**Vacuolar protein sorting-associated protein 41 homolog (VPS41), Sus scrofa [A0A287A2I1]**

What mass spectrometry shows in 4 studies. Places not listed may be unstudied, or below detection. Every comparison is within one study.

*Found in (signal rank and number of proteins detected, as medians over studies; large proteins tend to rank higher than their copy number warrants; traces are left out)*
• granulosa cells — #2300 of 4300 (1 study)
• anterior pituitary cells — #3200 of 6400 (1 study)
• pituitary gland — #3300 of 6400 (1 study)

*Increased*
• 6 months vs 0 months old, small-body Lijiang pigs — longissimus dorsi muscle of small-body Lijiang pigs — 4.8× (n=3)